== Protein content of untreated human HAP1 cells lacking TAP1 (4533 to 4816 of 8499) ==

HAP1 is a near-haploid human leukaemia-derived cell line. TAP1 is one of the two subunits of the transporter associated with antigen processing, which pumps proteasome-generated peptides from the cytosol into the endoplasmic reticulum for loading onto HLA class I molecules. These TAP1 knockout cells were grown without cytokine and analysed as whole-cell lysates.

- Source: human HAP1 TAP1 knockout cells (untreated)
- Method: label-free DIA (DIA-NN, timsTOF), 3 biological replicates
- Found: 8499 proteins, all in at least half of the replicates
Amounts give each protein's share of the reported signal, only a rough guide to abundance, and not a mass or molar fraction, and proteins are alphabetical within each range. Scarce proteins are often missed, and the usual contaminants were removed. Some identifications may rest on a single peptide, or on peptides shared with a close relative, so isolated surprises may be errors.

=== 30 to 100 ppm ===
- ABR
- ACADS
- ACSF2
- ACTR6
- AFF4
- AGAP3
- AGO1
- AGPAT5
- AKT3
- ALG9
- AMACR
- AMZ2
- ANAPC2
- ANKRD46
- ANKS1A
- APTX
- ARHGEF12
- ARMC8
- ARPC5L
- ASAP3
- ASB3
- ATG5
- ATN1
- ATP2B4
- BAIAP2
- BIRC5
- BLOC1S2
- BLTP3A
- C19orf47
- C1orf174
- CAMSAP3
- CBARP
- CD70
- CDK13
- CDK17
- CDKN3
- CELF2
- CEP131
- CEP41
- CEP76
- CERT1
- CFAP74
- CHAC2
- CHCHD1
- CHCHD10
- CHUK
- CNOT6
- COG1
- COG3
- COL6A1
- COMMD10
- COMMD6
- COMMD9
- COX17
- CRAT
- CRBN
- CRYL1
- DACH1
- DAG1
- DEGS1
- DESI1
- DGCR8
- DHX40
- DMXL2
- DNAJC21
- DOCK6
- DPY19L1
- DR1
- DROSHA
- DSCC1
- DYNC2H1
- ECSIT
- ELL
- ENTR1
- ERMP1
- EXD2
- FAM111B
- FBRS
- FGF2
- FKBP15
- FNBP4
- FOXP1
- FUNDC2
- FXN
- GABARAP
- GALNT7
- GDAP1
- GKAP1
- GMEB2
- GOLGA5
- GOLPH3L
- GPATCH11
- GRIPAP1
- GTF2IRD2
- HACD2
- HEXIM1
- HIRA
- HNMT
- HSPG2
- HYCC1
- IFI35
- IFT172
- IMPA2
- ING5
- INPP4A
- IRAK1
- IRF2BPL
- KBTBD2
- KCMF1
- KDM3A
- KNL1
- KYAT1
- LIAS
- LIMS1
- LIN28B
- LRSAM1
- LXN
- MANBA
- MARCHF6
- MBIP
- MBOAT2
- MCCC1
- MGA
- Mgu
- MIB1
- MICAL3
- MIDEAS
- MIEF1
- MIER1
- MLST8
- MME
- MOB2
- MPP2
- MRPL21
- MRPL49
- MRPL55
- MTMR9
- NADK
- NAGLU
- NAT14
- NCBP2AS2
- NDOR1
- NDUFS6
- NEDD9
- NEK6
- NFXL1
- NLRX1
- NOPCHAP1
- NR2C2
- NRBP1
- NRP1
- NSMCE2
- NT5C3B
- NUDCD3
- NUDT19
- OPLAH
- ORC6
- OSBPL11
- OSBPL2
- OSGEPL1
- OTULIN
- PAN2
- PANK3
- PATJ
- PDLIM2
- PEX1
- PEX6
- PFKFB3
- PGM2L1
- PHPT1
- PIK3R2
- PIMREG
- PIP4K2B
- PJA1
- PKP4
- PLCH1
- PLEKHA3
- PLEKHA7
- PLIN2
- PLSCR1
- PMS2
- PNPLA6
- PNPLA8
- POLE2
- POLE4
- POLR3C
- POLR3G
- POP4
- PPP1R18
- PPP1R9B
- PRKAA2
- PRKACB
- PRKCA
- PSMB9
- PTAR1
- PTPMT1
- RAB24
- RABEPK
- RAF1
- RBM15B
- RCOR3
- RETREG3
- RFX1
- RGS10
- RMND1
- RNF185
- RPAP2
- RSBN1
- RSRC1
- SCAF1
- SCAPER
- SEC22A
- SEL1L
- SELENOO
- SGCE
- SH3KBP1
- SHROOM2
- SIRT5
- SLC11A2
- SLC27A3
- SLC35A2
- SLC38A1
- SMAGP
- SMURF1
- SNAPIN
- SNX18
- SP3
- SPAG7
- SPINDOC
- SQLE
- SREBF2
- STXBP4
- SUN1
- SVBP
- SYNGR1
- SZRD1
- TAOK1
- TBC1D17
- TBP
- TFAP4
- TGFBRAP1
- TOM1L1
- TONSL
- TOR1AIP2
- TPRKB
- TRIM3
- TRIT1
- TRPT1
- TTC33
- TTC9C
- TUBGCP5
- TUT1
- TXNRD2
- UBE2J1
- UHRF2
- ULBP2
- UNC13B
- UNG
- UQCC1
- UQCRB
- USP3
- UTP11
- VPS18
- VWA8
- WASHC2A
- WDR13
- WDR91
- WWP2
- XRCC3
- XYLB
- YIF1A
- ZCCHC10
- ZMYM4
- ZNF143
- ZNF24
- ZNF281
- ZNF362
- ZNF592
- ZNF593
- ZNF609
- ZNF668
- ZNHIT6
- ZNRF2
- ZWINT